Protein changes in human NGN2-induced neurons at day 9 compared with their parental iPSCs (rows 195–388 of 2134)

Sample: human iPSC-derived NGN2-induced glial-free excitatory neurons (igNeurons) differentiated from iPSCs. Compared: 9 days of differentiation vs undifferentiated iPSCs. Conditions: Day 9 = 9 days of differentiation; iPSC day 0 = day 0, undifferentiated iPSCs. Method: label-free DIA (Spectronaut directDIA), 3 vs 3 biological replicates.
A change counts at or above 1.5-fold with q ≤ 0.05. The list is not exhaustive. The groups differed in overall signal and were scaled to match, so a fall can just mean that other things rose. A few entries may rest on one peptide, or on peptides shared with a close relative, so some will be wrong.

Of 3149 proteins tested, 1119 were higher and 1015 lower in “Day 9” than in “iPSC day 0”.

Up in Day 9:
  CADPS – Calcium-dependent secretion activator 1 — 25×, 3/3 agree, q=2e-06
  SCRN1 – Secernin-1 — 25×, 3/3 agree, q=1e-06
  GPM6A – Neuronal membrane glycoprotein M6-a — 24×, 3/3 agree, q=0.0001
  PPM1E – Protein phosphatase 1E — 23×, 3/3 agree, q=6e-06
  CRABP1 – Cellular retinoic acid-binding protein 1 — 23×, 3/3 agree, q=1e-06
  GNAO1 – Guanine nucleotide-binding protein G(o) subunit alpha — 22×, 3/3 agree, q=1e-06
  ATP8A1 – Phospholipid-transporting ATPase IA — 22×, 3/3 agree, q=0.0008
  CEND1 – Cell cycle exit and neuronal differentiation protein 1 — 22×, 3/3 agree, q=2e-05
  MMAA – Methylmalonic aciduria type A protein, mitochondrial — 22×, 3/3 agree, q=0.001
  RGS10 – Regulator of G-protein signaling 10 — 21×, 3/3 agree, q=0.0002
  ENO2 – Gamma-enolase — 20×, 3/3 agree, q=1e-06
  FLNC – Filamin-C — 20×, 3/3 agree, q=3e-05
  PGAP1 – GPI inositol-deacylase — 20×, 3/3 agree, q=1e-05
  ATAT1 – Alpha-tubulin N-acetyltransferase 1 — 20×, 3/3 agree, q=1e-06
  GNAI1 – Guanine nucleotide-binding protein G(i) subunit alpha-1 — 20×, 3/3 agree, q=8e-06
  EPHB2 – Ephrin type-B receptor 2 — 19×, 3/3 agree, q=2e-05
  PLXNA4 – Plexin-A4 — 19×, 3/3 agree, q=0.006
  KIF5C – Kinesin heavy chain isoform 5C — 18×, 3/3 agree, q=2e-06
  BCS1L – Mitochondrial chaperone BCS1 — 18×, 3/3 agree, q=0.0003
  DPYSL5 – Dihydropyrimidinase-related protein 5 — 18×, 3/3 agree, q=3e-06
  EML2 – Echinoderm microtubule-associated protein-like 2 — 17×, 3/3 agree, q=0.02
  STXBP1 – Syntaxin-binding protein 1 — 16×, 3/3 agree, q=3e-06
  CRMP1 – Dihydropyrimidinase-related protein 1 — 15×, 3/3 agree, q=1e-06
  RAB3A – Ras-related protein Rab-3A — 15×, 3/3 agree, q=2e-05
  PRAF2 – PRA1 family protein 2 — 15×, 3/3 agree, q=6e-05
  RAB2B – Ras-related protein Rab-2B — 15×, 3/3 agree, q=0.0002
  CTNND2 – Catenin delta-2 — 14×, 3/3 agree, q=0.005
  ZC2HC1A – Zinc finger C2HC domain-containing protein 1A — 14×, 3/3 agree, q=0.0001
  SYN3 – Synapsin-3 — 14×, 3/3 agree, q=2e-05
  TUBB4A – Tubulin beta-4A chain — 14×, 3/3 agree, q=1e-06
  MAP1B – Microtubule-associated protein 1B — 14×, 3/3 agree, q=1e-06
  HSPA12A – Heat shock 70 kDa protein 12A — 14×, 3/3 agree, q=0.0002
  CRACD – Capping protein-inhibiting regulator of actin dynamics — 14×, 3/3 agree, q=0.0001
  DNAJC5 – DnaJ homolog subfamily C member 5 — 14×, 3/3 agree, q=7e-05
  GDI1 – Rab GDP dissociation inhibitor alpha — 14×, 3/3 agree, q=2e-06
  CORO1A – Coronin-1A — 14×, 3/3 agree, q=1e-06
  MDK – Midkine — 13×, 3/3 agree, q=3e-05
  RHOT1 – Mitochondrial Rho GTPase 1 — 13×, 3/3 agree, q=0.004
  DCC – Netrin receptor DCC — 13×, 3/3 agree, q=2e-05
  PCSK1N – ProSAAS — 13×, 3/3 agree, q=1e-05
  NNT – NAD(P) transhydrogenase, mitochondrial — 13×, 3/3 agree, q=1e-06
  ITGA7 – Integrin alpha-7 — 13×, 3/3 agree, q=0.01
  LIN7A – Protein lin-7 homolog A — 13×, 3/3 agree, q=8e-05
  ITFG1 – T-cell immunomodulatory protein — 13×, 3/3 agree, q=2e-05
  MAPRE3 – Microtubule-associated protein RP/EB family member 3 — 13×, 3/3 agree, q=1e-05
  PPP3CC – Serine/threonine-protein phosphatase 2B catalytic subunit gamma isoform — 13×, 3/3 agree, q=3e-05
  HAGH – Hydroxyacylglutathione hydrolase, mitochondrial — 12×, 3/3 agree, q=1e-06
  IGSF3 – Immunoglobulin superfamily member 3 — 12×, 3/3 agree, q=3e-06
  MAP1A – Microtubule-associated protein 1A — 12×, 3/3 agree, q=2e-06
  H4C1 – Histone H4 — 12×, 3/3 agree, q=1e-05
  SEPTIN3 – Neuronal-specific septin-3 — 12×, 3/3 agree, q=1e-05
  PTPRS – Receptor-type tyrosine-protein phosphatase S — 12×, 3/3 agree, q=3e-06
  RAB3C – Ras-related protein Rab-3C — 12×, 3/3 agree, q=0.0006
  ATP2B1 – Plasma membrane calcium-transporting ATPase 1 — 11×, 3/3 agree, q=4e-06
  HOOK3 – Protein Hook homolog 3 — 11×, 3/3 agree, q=1e-05
  CDH2 – Cadherin-2 — 11×, 3/3 agree, q=2e-05
  SCARB2 – Lysosome membrane protein 2 — 11×, 3/3 agree, q=4e-06
  CLCN6 – H(+)/Cl(-) exchange transporter 6 — 11×, 3/3 agree, q=8e-06
  SYN1 – Synapsin-1 — 11×, 3/3 agree, q=2e-06
  SERPINB9 – Serpin B9 — 11×, 3/3 agree, q=4e-05
  PRKACA – cAMP-dependent protein kinase catalytic subunit alpha — 11×, 3/3 agree, q=0.005
  KHDRBS3 – KH domain-containing, RNA-binding, signal transduction-associated protein 3 — 11×, 3/3 agree, q=2e-05
  TRIM3 – Tripartite motif-containing protein 3 — 11×, 3/3 agree, q=2e-05
  PIP4P2 – Type 2 phosphatidylinositol 4,5-bisphosphate 4-phosphatase — 10×, 3/3 agree, q=0.0002

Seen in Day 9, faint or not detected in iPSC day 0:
  SDSL – Serine dehydratase-like — 3/3 replicates
  GPR155 – Lysosomal cholesterol signaling protein — 3/3 replicates
  SNX30 – Sorting nexin-30 — 3/3 replicates
  PDE2A – cGMP-dependent 3',5'-cyclic phosphodiesterase — 3/3 replicates
  SRR – Serine racemase — 3/3 replicates
  CHAT – Choline O-acetyltransferase — 3/3 replicates
  H3C1 – Histone H3.1 — 3/3 replicates
  CORO2B – Coronin-2B — 3/3 replicates
  PRRT2 – Proline-rich transmembrane protein 2 — 3/3 replicates
  DPP6 – A-type potassium channel modulatory protein DPP6 — 3/3 replicates
  APBA1 – Amyloid-beta A4 precursor protein-binding family A member 1 — 3/3 replicates
  RAB33A – Ras-related protein Rab-33A — 3/3 replicates
  ELAPOR2 – Endosome/lysosome-associated apoptosis and autophagy regulator family member 2 — 3/3 replicates
  CHGB – Secretogranin-1 — 3/3 replicates
  NRXN1 – Neurexin-1 — 3/3 replicates
  SEMA6D – Semaphorin-6D — 3/3 replicates
  PLCB1 – 1-phosphatidylinositol 4,5-bisphosphate phosphodiesterase beta-1 — 3/3 replicates
  FMN2 – Formin-2 — 3/3 replicates
  ME3 – NADP-dependent malic enzyme, mitochondrial — 3/3 replicates
  ATP8A2 – Phospholipid-transporting ATPase IB — 3/3 replicates
  PCDH9 – Protocadherin-9 — 3/3 replicates
  ACTL6B – Actin-like protein 6B — 3/3 replicates
  CADM2 – Cell adhesion molecule 2 — 3/3 replicates
  CLCN4 – H(+)/Cl(-) exchange transporter 4 — 3/3 replicates
  LYST – Lysosomal-trafficking regulator — 3/3 replicates
  HPCAL1 – Hippocalcin-like protein 1 — 3/3 replicates
  CDH10 – Cadherin-10 — 3/3 replicates
  SMPD3 – Sphingomyelin phosphodiesterase 3 — 3/3 replicates
  GRK5 – G protein-coupled receptor kinase 5 — 3/3 replicates
  XKR7 – XK-related protein 7 — 3/3 replicates
  ELAVL4 – ELAV-like protein 4 — 3/3 replicates
  THSD7B – Thrombospondin type-1 domain-containing protein 7B — 3/3 replicates
  DLL3 – Delta-like protein 3 — 3/3 replicates
  CDKN2D – Cyclin-dependent kinase 4 inhibitor D — 3/3 replicates
  ERC2 – ERC protein 2 — 3/3 replicates
  NEFH – Neurofilament heavy polypeptide — 3/3 replicates
  NRXN2 – Neurexin-2 — 3/3 replicates
  MPP3 – MAGUK p55 subfamily member 3 — 3/3 replicates
  DGKI – Diacylglycerol kinase iota — 3/3 replicates
  TTC7B – Tetratricopeptide repeat protein 7B — 3/3 replicates
  SPOCK3 – Testican-3 — 3/3 replicates
  MAPK8IP3 – C-Jun-amino-terminal kinase-interacting protein 3 — 3/3 replicates
  RIPOR1 – Rho family-interacting cell polarization regulator 1 — 3/3 replicates
  SCUBE1 – Signal peptide, CUB and EGF-like domain-containing protein 1 — 3/3 replicates
  NGFR – Tumor necrosis factor receptor superfamily member 16 — 3/3 replicates
  SLC4A8 – Electroneutral sodium bicarbonate exchanger 1 — 3/3 replicates
  SRGAP1 – SLIT-ROBO Rho GTPase-activating protein 1 — 3/3 replicates
  CPEB4 – Cytoplasmic polyadenylation element-binding protein 4 — 3/3 replicates
  PNPLA8 – Calcium-independent phospholipase A2-gamma — 3/3 replicates
  DNAJC12 – DnaJ homolog subfamily C member 12 — 3/3 replicates
  LMTK3 – Serine/threonine-protein kinase LMTK3 — 3/3 replicates
  CLSTN3 – Calsyntenin-3 — 3/3 replicates
  SCN3B – Sodium channel regulatory subunit beta-3 — 3/3 replicates
  PRMT8 – Protein arginine N-methyltransferase 8 — 3/3 replicates
  RAPGEF4 – Rap guanine nucleotide exchange factor 4 — 3/3 replicates
  FSD1L – FSD1-like protein — 3/3 replicates
  TRPV2 – Transient receptor potential cation channel subfamily V member 2 — 3/3 replicates
  NLGN2 – Neuroligin-2 — 3/3 replicates
  SV2C – Synaptic vesicle glycoprotein 2C — 3/3 replicates
  SLC1A2 – Excitatory amino acid transporter 2 — 3/3 replicates
  ALK – ALK tyrosine kinase receptor — 3/3 replicates
  HECW2 – E3 ubiquitin-protein ligase HECW2 — 3/3 replicates
  GRIA2 – Glutamate receptor 2 — 3/3 replicates
  SV2B – Synaptic vesicle glycoprotein 2B — 3/3 replicates
  CNTNAP4 – Contactin-associated protein-like 4 — 3/3 replicates

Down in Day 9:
  HLA-C – HLA class I histocompatibility antigen, C alpha chain — 10×, 2/2 agree, q=6e-05
  MSH6 – DNA mismatch repair protein Msh6 — 10×, 3/3 agree, q=2e-06
  SMC4 – Structural maintenance of chromosomes protein 4 — 10×, 2/2 agree, q=1e-05
  GJA1 – Gap junction alpha-1 protein — 9.8×, 3/3 agree, q=1e-05
  KRT8 – Keratin, type II cytoskeletal 8 — 9.7×, 3/3 agree, q=5e-06
  FAR1 – Fatty acyl-CoA reductase 1 — 9.7×, 2/2 agree, q=3e-05
  LMNA – Prelamin-A/C — 9.4×, 3/3 agree, q=0.0007
  NOLC1 – Nucleolar and coiled-body phosphoprotein 1 — 9.3×, 3/3 agree, q=0.003
  HK2 – Hexokinase-2 — 9.1×, 3/3 agree, q=7e-05
  SLX9 – Ribosome biogenesis protein SLX9 homolog — 9.1×, 2/2 agree, q=8e-05
  NOP16 – Nucleolar protein 16 — 9.1×, 3/3 agree, q=5e-05
  CTCF – Transcriptional repressor CTCF — 9×, 2/2 agree, q=0.0004
  KRT19 – Keratin, type I cytoskeletal 19 — 8.9×, 3/3 agree, q=4e-06
  ZNF281 – Zinc finger protein 281 — 8.8×, 3/3 agree, q=4e-05
  RRP1B – Ribosomal RNA processing protein 1 homolog B — 8.7×, 3/3 agree, q=4e-05
  CAD – Multifunctional protein CAD — 8.7×, 3/3 agree, q=1e-06
  LAMA1 – Laminin subunit alpha-1 — 8.7×, 3/3 agree, q=0.002
  MSH2 – DNA mismatch repair protein Msh2 — 8.6×, 3/3 agree, q=2e-06
  RFC4 – Replication factor C subunit 4 — 8.5×, 3/3 agree, q=0.0001
  BMS1 – Ribosome biogenesis protein BMS1 homolog — 8.4×, 3/3 agree, q=9e-05
  SCD – Stearoyl-CoA desaturase — 8.2×, 3/3 agree, q=0.0001
  BEND3 – BEN domain-containing protein 3 — 8.2×, 3/3 agree, q=0.0004
  SEC24D – Protein transport protein Sec24D — 8×, 3/3 agree, q=6e-06
  FABP7 – Fatty acid-binding protein, brain — 8×, 3/3 agree, q=0.0002
  HAT1 – Histone acetyltransferase type B catalytic subunit — 8×, 3/3 agree, q=3e-06
  MCM6 – DNA replication licensing factor MCM6 — 8×, 3/3 agree, q=2e-06
  UBE2C – Ubiquitin-conjugating enzyme E2 C — 8×, 2/2 agree, q=0.003
  PCM1 – Pericentriolar material 1 protein — 7.9×, 3/3 agree, q=5e-05
  KRT18 – Keratin, type I cytoskeletal 18 — 7.9×, 3/3 agree, q=1e-05
  POLA1 – DNA polymerase alpha catalytic subunit — 7.9×, 2/2 agree, q=0.0006
  SDAD1 – Protein SDA1 homolog — 7.8×, 3/3 agree, q=3e-05
  YBX3 – Y-box-binding protein 3 — 7.8×, 3/3 agree, q=6e-05
  EHD4 – EH domain-containing protein 4 — 7.8×, 2/2 agree, q=6e-05
  SRRM2 – Serine/arginine repetitive matrix protein 2 — 7.8×, 3/3 agree, q=5e-06
  URB2 – Unhealthy ribosome biogenesis protein 2 homolog — 7.7×, 3/3 agree, q=0.0002
  DIMT1 – Dimethyladenosine transferase — 7.7×, 3/3 agree, q=3e-05
  DDX47 – Probable ATP-dependent RNA helicase DDX47 — 7.7×, 3/3 agree, q=7e-05
  NASP – Nuclear autoantigenic sperm protein — 7.5×, 3/3 agree, q=4e-06
  FASN – Fatty acid synthase — 7.3×, 3/3 agree, q=2e-06
  ERAL1 – GTPase Era, mitochondrial — 7.1×, 3/3 agree, q=0.0003
  DNAAF5 – Dynein axonemal assembly factor 5 — 7×, 3/3 agree, q=2e-05
  DCAF13 – DDB1- and CUL4-associated factor 13 — 7×, 2/2 agree, q=0.001
  NSUN5 – 28S rRNA (cytosine-C(5))-methyltransferase — 6.8×, 3/3 agree, q=8e-05
  ANXA3 – Annexin A3 — 6.7×, 3/3 agree, q=2e-05
  H1-4 – Histone H1.4 — 6.7×, 3/3 agree, q=6e-05
  DDX19A – ATP-dependent RNA helicase DDX19A — 6.7×, 2/2 agree, q=0.0002
  DNAJC2 – DnaJ homolog subfamily C member 2 — 6.7×, 3/3 agree, q=2e-05
  DDX54 – ATP-dependent RNA helicase DDX54 — 6.7×, 3/3 agree, q=0.0004
  KIF11 – Kinesin-like protein KIF11 — 6.6×, 2/2 agree, q=0.0005
  NPM3 – Nucleoplasmin-3 — 6.6×, 3/3 agree, q=4e-05
  RRM1 – Ribonucleoside-diphosphate reductase large subunit — 6.6×, 3/3 agree, q=3e-06
  STEEP1 – STING ER exit protein — 6.6×, 3/3 agree, q=4e-05
  FEN1 – Flap endonuclease 1 — 6.5×, 3/3 agree, q=2e-06
  KIF2C – Kinesin-like protein KIF2C — 6.5×, 2/2 agree, q=6e-05
  TRMT1 – tRNA (guanine(26)-N(2))-dimethyltransferase — 6.4×, 3/3 agree, q=4e-05
  POLR3A – DNA-directed RNA polymerase III subunit RPC1 — 6.4×, 3/3 agree, q=4e-05
  NUDT1 – Oxidized purine nucleoside triphosphate hydrolase — 6.4×, 3/3 agree, q=0.002
  IMPACT – Protein IMPACT — 6.3×, 2/2 agree, q=0.0001
  SAP18 – Histone deacetylase complex subunit SAP18 — 6.3×, 3/3 agree, q=0.0007
  RPL15 – Large ribosomal subunit protein eL15 — 6.3×, 3/3 agree, q=3e-05
  PES1 – Pescadillo homolog — 6.2×, 3/3 agree, q=5e-05
  HEBP1 – Heme-binding protein 1 — 6.2×, 3/3 agree, q=2e-05
  RNASEH2A – Ribonuclease H2 subunit A — 6.2×, 2/2 agree, q=0.004
  LAMC1 – Laminin subunit gamma-1 — 6.2×, 3/3 agree, q=5e-06
  NOC2L – Nucleolar complex protein 2 homolog — 6.1×, 3/3 agree, q=6e-05